## Homo sapiens Transcriptional protein SWT1 (SWT1) [Q5T5J6]

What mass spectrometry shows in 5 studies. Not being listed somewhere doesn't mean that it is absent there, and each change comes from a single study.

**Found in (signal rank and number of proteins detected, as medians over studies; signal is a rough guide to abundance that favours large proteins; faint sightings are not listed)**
esophagus — #2000 of 3400 (1 study)
mammary epithelial and breast cancer cell lines — #2300 of 4300 (1 study)
T-ALL cells — #4400 of 7500 (1 study)
SUM159PT cells — #4500 of 7200 (1 study)

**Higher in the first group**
human OPM2 multiple myeloma cells; 3 nM carfilzomib (16 h) vs DMSO: 1.4-fold (n=3)